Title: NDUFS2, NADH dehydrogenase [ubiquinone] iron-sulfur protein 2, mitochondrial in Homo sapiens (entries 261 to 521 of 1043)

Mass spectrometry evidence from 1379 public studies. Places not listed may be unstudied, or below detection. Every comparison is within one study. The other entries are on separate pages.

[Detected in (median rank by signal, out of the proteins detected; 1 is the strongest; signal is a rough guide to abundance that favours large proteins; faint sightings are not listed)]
* KM12L4a cells — #1100 of 5600 (1 study)
* microglia — #1200 of 7200 (1 study)
* glioblastoma tumor — #810 of 3100 (1 study)
* peripheral blood leukemia cells — #1100 of 5600 (3 studies, 730 to 1200)
* NCI-H1975 cells — #1100 of 5500 (2 studies, 980 to 1200)
* colorectal cancer organoids — #990 of 4600 (4 studies, 530 to 1400)
* Calu-3 cells (Homo sapiens with Severe acute respiratory syndrome coronavirus 2) — #1300 of 7400 (4 studies, 640 to 1900)
* 451Lu cells — #920 of 4000 (1 study)
* H441 cells — #1300 of 7600 (3 studies, 930 to 1300)
* iPSC-derived cardiac cells — #1200 of 6800 (1 study)
* iPSC-derived macrophages — #990 of 4500 (4 studies, 730 to 1200)
* LS1034 cells — #1300 of 7900 (1 study)
* OVSAHO cells — #1000 of 5000 (1 study)
* hepatocytes — #880 of 3500 (7 studies, 440 to 1200)
* synovial membrane — #1200 of 7000 (1 study)
* HFFF-TERT fibroblasts (Homo sapiens with human cytomegalovirus) — #1100 of 5800 (1 study)
* Kasumi-1 cells — #1100 of 5200 (2 studies, 670 to 1500)
* SK-N-BE(2)-C cells — #1000 of 4700 (1 study)
* bronchial epithelial cells (Homo sapiens with Severe acute respiratory syndrome-related coronavirus) — #1100 of 5400 (1 study)
* EOL-1 cells — #1100 of 5900 (1 study)
* MOLM-13 cells — #1000 of 4800 (4 studies, 980 to 1100)
* EA.hy926 cells — #1300 of 7900 (2 studies, 1200 to 1500)
* OCI-AML5 cells — #1100 of 5900 (1 study)
* HUVEC — #1200 of 6000 (7 studies, 730 to 2300)
* HAP1 cells — #1300 of 7000 (12 studies, middle half 1200 to 1600)
* trophoblast stem cells — #1100 of 5200 (2 studies)
* endothelial cells — #780 of 2700 (2 studies, 660 to 900)
* bronchoalveolar lavage fluid — #1000 of 4600 (1 study)
* A431 cells — #1400 of 7900 (3 studies, 1000 to 1400)
* colon — #1000 of 4300 (8 studies, middle half 820 to 1200)
* C-28/I2 cells — #940 of 3800 (1 study)
* bronchial epithelial cells (Homo sapiens with Severe acute respiratory syndrome coronavirus 2) — #1100 of 5400 (1 study)
* Huh7 cells (Homo sapiens with MERS coronavirus) — #1300 of 6900 (1 study)
* A375R cells — #1100 of 5600 (1 study)
* HFF cells infected with parasites (Toxoplasma gondii with Homo sapiens) — #970 of 4000 (1 study)
* hematopoietic stem cells — #900 of 3500 (1 study)
* SH-SY5Y cells — #1300 of 7100 (15 studies, middle half 880 to 1600)
* MV4-11 cells — #1200 of 6300 (6 studies, 920 to 1700)
* epidermal keratinocytes — #900 of 3400 (2 studies, 660 to 1100)
* HSMM-C3 cells — #990 of 4100 (1 study)
* K562 cells — #1200 of 5900 (24 studies, middle half 980 to 1500)
* patient-derived glioblastoma cells — #990 of 4100 (1 study)
* SNU-C5 cells (Homo sapiens with Escherichia coli) — #1500 of 9100 (1 study)
* MCF10A cells — #1000 of 4500 (10 studies, middle half 920 to 1300)
* fibroblasts (Homo sapiens with Human betaherpesvirus 5) — #1300 of 6900 (1 study)
* ovarian tumor — #1300 of 7300 (3 studies, 1200 to 2000)
* GP2d cells — #1200 of 6200 (1 study)
* SU.86.86 cells — #1400 of 7900 (1 study)
* monocytes — #900 of 3400 (2 studies, 530 to 1300)
* HEK293T cells — #1100 of 5400 (43 studies, middle half 830 to 1300)
* amniotic fluid cells — #810 of 2700 (1 study)
* paraganglioma — #920 of 3500 (1 study)
* MUTZ-3 cells — #1000 of 4200 (1 study)
* motor cortex — #870 of 3000 (1 study)
* A549-ACE2 cells (Homo sapiens with Severe acute respiratory syndrome coronavirus 2) — #1200 of 5700 (3 studies, 1200 to 1400)
* skin organoid epidermis — #1300 of 7100 (1 study)
* SW620 cells — #1300 of 6500 (5 studies, 1100 to 1800)
* WaGa cells (Homo sapiens with Merkel cell polyomavirus) — #1000 of 4200 (1 study)
* A549 cells (Homo sapiens with Human adenovirus C serotype 5) — #1200 of 5600 (1 study)
* pancreatic tumor epithelium — #900 of 3200 (1 study)
* MDA-MB-415 cells — #1000 of 4000 (1 study)
* HD-MB03 cells — #1000 of 4300 (2 studies, 1000 to 1100)
* A549-ACE2 cells (Homo sapiens with Severe acute respiratory syndrome-related coronavirus) — #1200 of 5700 (1 study)
* AMO-1 cells — #1200 of 5300 (1 study)
* induced regulatory T cells — #940 of 3500 (1 study)
* Panc 10.05 cells — #1200 of 5500 (1 study)
* MO3.13 cells — #790 of 2400 (2 studies, 610 to 960)
* CHLA-266 cells — #840 of 2700 (1 study)
* Huh7 cells — #1400 of 7200 (11 studies, middle half 840 to 1500)
* brain microvascular endothelial cells — #1100 of 4900 (5 studies, 920 to 1600)
* glioblastoma cells — #1100 of 5000 (6 studies, 800 to 1300)
* UPMM3 cells — #920 of 3200 (1 study)
* gingival fibroblasts (Homo sapiens with Human alphaherpesvirus 1) — #1200 of 5200 (1 study)
* SK-N-BE(2) cells — #1300 of 6600 (2 studies, 860 to 1800)
* umbilical vein endothelial cells — #1200 of 5400 (5 studies, 1100 to 2500)
* CD34+ bone marrow cells — #1000 of 4100 (1 study)
* iPSC-derived astrocytes — #1300 of 6800 (4 studies, 1000 to 2200)
* A549-hACE2 cells — #1300 of 6700 (1 study)
* kidney organoids — #1100 of 4200 (1 study)
* MDA-MB-435 cells — #740 of 2000 (1 study)
* SK-MEL-147 cells — #1500 of 8000 (1 study)
* iPSC-derived cardiomyocyte differentiation culture — #1100 of 4400 (1 study)
* colorectal adenoma — #1200 of 5200 (2 studies, 480 to 1900)
* SK-OV-3 cells — #1100 of 4800 (3 studies, 940 to 1400)
* LS174T cells — #1100 of 4700 (2 studies, 620 to 1700)
* SK-BR-3 cells — #1200 of 5600 (3 studies, 510 to 2800)
* IMR-90 cells — #1400 of 7500 (1 study)
* A549-ACE2 cells — #1200 of 5700 (3 studies, 1200 to 1300)
* PC-3 cells — #1300 of 5800 (10 studies, middle half 1100 to 1300)
* duodenum — #640 of 1500 (1 study)
* HT-1080 cells — #1200 of 5000 (5 studies, 980 to 1900)
* RD cells — #1500 of 7700 (2 studies, 1100 to 1800)
* A549 cells (Homo sapiens with Influenza A virus) — #1400 of 7100 (4 studies, 1000 to 1600)
* HepaRG cells — #780 of 2200 (2 studies, 710 to 860)
* OE19 cells — #950 of 3200 (1 study)
* N/TERT keratinocytes — #1100 of 4700 (1 study)
* SaOS-2 cells — #1400 of 7000 (1 study)
* pluripotent stem cells — #1300 of 5600 (1 study)
* PNT1A cells — #1200 of 5300 (1 study)
* thymus — #930 of 3100 (1 study)
* RPMI-8226 cells — #1300 of 6200 (2 studies, 760 to 1900)
* breast tumor — #1100 of 4100 (7 studies, 530 to 1900)
* dermal fibroblasts — #1300 of 5700 (9 studies, middle half 960 to 1500)
* KBM-7 cells — #1500 of 7500 (1 study)
* iPSC-derived podocytes — #980 of 3400 (1 study)
* OCI-AML3 cells — #1100 of 4300 (3 studies, 780 to 1400)
* exocrine pancreas parenchyma — #840 of 2500 (1 study)
* monocyte-derived mature dendritic cells (Homo sapiens with Human alphaherpesvirus 1) — #1100 of 3900 (1 study)
* 1BR3-hTERT cells — #1500 of 7400 (1 study)
* neural progenitor cells — #1500 of 7300 (3 studies, 1100 to 1600)
* NALM-6 cells — #1500 of 8100 (1 study)
* MM.1S cells — #1300 of 5600 (8 studies, middle half 1100 to 1300)
* IMR-32 cells — #960 of 3200 (1 study)
* HSC-6 cells — #970 of 3200 (1 study)
* U251 cells — #1300 of 5400 (3 studies, 1100 to 1300)
* BT-549 cells — #1300 of 5900 (4 studies, 1200 to 1800)
* bone marrow mesenchymal stromal cells — #1200 of 4800 (2 studies, 680 to 1700)
* Caco-2 cells — #1200 of 4900 (6 studies, 510 to 2000)
* A549-hACE2 cells (Homo sapiens with Severe acute respiratory syndrome coronavirus 2) — #1400 of 6700 (1 study)
* SCaBER cells — #1300 of 5400 (1 study)
* DAOY cells — #1300 of 5900 (2 studies, 920 to 1700)
* HCC1937 cells — #1100 of 4100 (1 study)
* tonsil — #1000 of 3600 (2 studies, 1000 to 1100)
* iPSC-derived neuronal cells — #1500 of 7600 (1 study)
* GSC456 glioblastoma stem cells — #1500 of 7000 (1 study)
* MDA-MB-468 cells — #1300 of 5600 (5 studies, 780 to 1700)
* cerebral organoids — #1300 of 5700 (8 studies, middle half 1100 to 1400)
* SNU-C5 cells — #1600 of 8000 (1 study)
* THP-1 cells — #1200 of 4600 (18 studies, middle half 920 to 1300)
* mitral valve — #950 of 3000 (1 study)
* 22Rv1 cells — #1300 of 5100 (9 studies, middle half 770 to 1400)
* IGROV1 cells — #1300 of 5200 (1 study)
* placental villi (Homo sapiens with Zika virus) — #1000 of 3200 (1 study)
* bronchial epithelial cells — #1200 of 4600 (2 studies, 1100 to 1300)
* kidney tubular epithelial cells — #1700 of 9200 (1 study)
* OVCAR-8 cells — #1400 of 6300 (2 studies, 1300 to 1500)
* RKO cells — #1300 of 5600 (8 studies, middle half 1100 to 1500)
* B-ALL cells — #760 of 1800 (1 study)
* 2-cell embryo — #1400 of 6100 (1 study)
* SK-N-SH cells — #1000 of 3300 (1 study)
* HCT116 cells — #1300 of 5400 (32 studies, middle half 1100 to 1600)
* A549 cells (Homo sapiens with Simian adenovirus Y25 with Severe acute respiratory syndrome coronavirus 2) — #1400 of 6400 (1 study)
* SK-HEP-1 cells — #1100 of 3600 (1 study)
* cytotrophoblast progenitor cells — #970 of 2900 (1 study)
* intrahepatic cholangiocarcinoma cell lines — #920 of 2700 (1 study)
* NCI-H292 cells — #810 of 2000 (1 study)
* gingival epithelial cells — #610 of 1100 (1 study)
* Huh1 cells — #1400 of 5900 (2 studies, 1200 to 1600)
* COR-L24 cells — #1700 of 8500 (1 study)
* neurons — #1400 of 5800 (1 study)
* midbrain organoids — #1200 of 4400 (2 studies)
* SF188 cells — #950 of 2800 (1 study)
* hepatocyte spheroids — #1000 of 3200 (3 studies, 880 to 1300)
* activated CD4+ T cells — #1100 of 3400 (1 study)
* MCF-7 cells — #1200 of 4700 (29 studies, middle half 1000 to 1600)
* glomeruli — #1100 of 4000 (2 studies, 1100 to 1200)
* granulosa cells — #1200 of 4000 (4 studies, 820 to 1600)
* RT-112 cells — #930 of 2600 (1 study)
* LN-229 cells — #980 of 2900 (1 study)
* diffuse intrinsic pontine glioma cells — #940 of 2600 (1 study)
* RCC4 cells — #1500 of 6300 (1 study)
* meningioma — #850 of 2100 (1 study)
* melanoma — #1600 of 7300 (3 studies, 1600 to 3900)
* pancreatic duct-like organoids — #1300 of 5200 (2 studies, 550 to 2100)
* ES-2 cells — #1300 of 4800 (1 study)
* MM6 cells — #1400 of 5900 (1 study)
* NCI-H838 cells — #1000 of 3100 (1 study)
* white matter — #830 of 2000 (6 studies, 250 to 1300)
* NIH:OVCAR-3 cells — #1300 of 4900 (1 study)
* peripheral blood mononuclear cells — #1500 of 6100 (4 studies, 1100 to 2000)
* PLB-985 cells — #1400 of 5900 (1 study)
* amygdala — #780 of 1700 (1 study)
* Hep3B2.1-7 cells — #1500 of 6600 (1 study)
* Expi293F cells — #1100 of 3400 (1 study)
* iPSC-derived dopaminergic neurons — #1800 of 8800 (1 study)
* HPAC cells — #1500 of 6100 (1 study)
* high-grade glioma — #1100 of 3500 (2 studies, 990 to 1200)
* olfactory neuroepithelial cells — #1000 of 2900 (1 study)
* skin-derived mast cells — #1200 of 4100 (1 study)
* KG-1 cells — #1500 of 6000 (1 study)
* T2 cells — #1300 of 4700 (1 study)
* U1 cells (Homo sapiens with Human immunodeficiency virus 1) — #1500 of 6400 (1 study)
* H292 cells — #780 of 1700 (1 study)
* SK-N-SH cells (Homo sapiens with Japanese encephalitis virus) — #1100 of 3200 (1 study)
* K029A cells — #1600 of 6600 (1 study)
* liver spheroids — #1200 of 3700 (2 studies, 740 to 1600)
* CD34+ hematopoietic stem/progenitor cells — #1600 of 7000 (1 study)
* ARPE-19 cells — #1600 of 6600 (2 studies, 1300 to 1800)
* NT2 cells — #1500 of 6100 (2 studies, 880 to 2100)
* hTERT RPE-1 cells — #1600 of 7100 (3 studies, 1400 to 1800)
* intracellular in epithelial cells (Pseudomonas aeruginosa with Homo sapiens) — #1300 of 4200 (1 study)
* cortical plate — #980 of 2600 (1 study)
* monocyte-derived macrophages — #1300 of 4300 (9 studies, middle half 1100 to 1500)
* Tig120 fibroblasts — #1100 of 3500 (1 study)
* SK-N-SH cells (Homo sapiens with West Nile virus) — #1100 of 3200 (1 study)
* HFF-1 cells — #1300 of 4700 (4 studies, 970 to 1600)
* OV81.2 cells — #1600 of 7200 (1 study)
* KG-1a cells — #1500 of 6000 (1 study)
* skin — #1100 of 3400 (9 studies, middle half 800 to 1300)
* dermal microvascular endothelial cells — #1600 of 6700 (2 studies, 1500 to 1700)
* HEL92.1.7 cells — #1500 of 5800 (1 study)
* HT-29 cells — #1700 of 7100 (6 studies, 980 to 3100)
* stem cell-derived cerebral organoids — #1500 of 5600 (1 study)
* CD8+ T cell clones — #1000 of 2800 (1 study)
* nasal epithelium ALI culture (Homo sapiens with Severe acute respiratory syndrome coronavirus 2) — #1300 of 4300 (1 study)
* OKF6/TERT1 cells — #1300 of 4100 (1 study)
* iPSC-derived midbrain dopaminergic neurons — #1600 of 6800 (2 studies)
* fibroblasts — #1500 of 5700 (6 studies, 800 to 2500)
* pancreatic stellate cells — #1300 of 4200 (1 study)
* lung tumor — #1400 of 4700 (5 studies, 820 to 2200)
* OE33 cells — #1300 of 4600 (2 studies, 1100 to 1600)
* Huh7 cells (Homo sapiens with SARS coronavirus) — #1600 of 6500 (1 study)
* QBI-293 cells — #1700 of 7000 (1 study)
* brown adipocytes — #1100 of 3100 (1 study)
* MIA PaCa-2 cells — #1400 of 5200 (12 studies, middle half 1000 to 1600)
* iPSC-derived myoblasts — #1500 of 5700 (1 study)
* T47D cells — #1300 of 4300 (8 studies, middle half 1100 to 1800)
* hESC-derived organoids — #1700 of 7200 (1 study)
* PL-21 cells — #1500 of 5700 (1 study)
* placental villi — #1100 of 3200 (1 study)
* breast — #1500 of 5900 (3 studies, 1100 to 1600)
* articular chondrocytes — #1700 of 7200 (1 study)
* oocytes — #870 of 1900 (1 study)
* double-positive cells — #1500 of 5800 (1 study)
* visceral adipose tissue — #970 of 2400 (2 studies, 860 to 1100)
* nasal epithelium ALI culture — #1300 of 4300 (1 study)
* C3A cells — #1200 of 3400 (1 study)
* bone marrow stromal stem cells — #1200 of 3700 (1 study)
* Flp-In 293 cells — #1800 of 7700 (1 study)
* cervical squamous cell carcinoma cells — #1600 of 6300 (1 study)
* myotubes — #1200 of 3700 (2 studies, 950 to 1500)
* trigeminal ganglion — #960 of 2300 (1 study)
* astrocytes — #1400 of 4800 (2 studies, 910 to 1900)
* colorectal tumor — #1300 of 4000 (5 studies, 1100 to 3200)
* subcutaneous adipose tissue — #1300 of 3900 (3 studies, 330 to 2500)
* ReN-derived astrocytes — #980 of 2300 (1 study)
* HUVEC-CS cells — #1600 of 5900 (1 study)
* pancreatic tumor — #1500 of 5100 (4 studies, 1200 to 2500)
* dermal lymphatic endothelial cells — #1400 of 4600 (1 study)
* MOLT-4 cells — #1500 of 5600 (2 studies, 1400 to 1600)
* teratoma — #1200 of 3400 (1 study)
* SKM-1 cells — #1600 of 6000 (1 study)
* BT-474 cells — #1600 of 5800 (4 studies, 1400 to 3600)
* SCC-25 cells — #1200 of 3300 (1 study)
* mesenchymal stem cells — #1400 of 4800 (4 studies, 680 to 2700)
* sperm — #1400 of 4500 (6 studies, 870 to 1600)
* AGS cells — #1500 of 5300 (3 studies, 1400 to 1600)
* THP-1 macrophages — #1400 of 4800 (8 studies, middle half 1300 to 1500)
* H1688 cells — #960 of 2200 (1 study)
* iris — #1100 of 2800 (1 study)
* RS4;11 cells — #1600 of 5800 (1 study)
* gastric tumor tissue immune cells — #840 of 1600 (1 study)
* ChiPS4 cells — #1300 of 3900 (1 study)
* CaOV3 cells — #1500 of 5000 (1 study)
* foreskin fibroblasts — #1100 of 3000 (3 studies, 990 to 3000)
* gastric tumor tissue — #810 of 1500 (1 study)
* conventional CD4+ T cells — #1100 of 3000 (1 study)
* iPSC-derived retinal pigment epithelium — #1800 of 7600 (1 study)
* Panc-1 cells — #1600 of 5900 (7 studies, 280 to 1900)
* SNU-387 cells — #1700 of 6300 (2 studies, 910 to 2400)
* thyroid — #960 of 2100 (2 studies, 840 to 1100)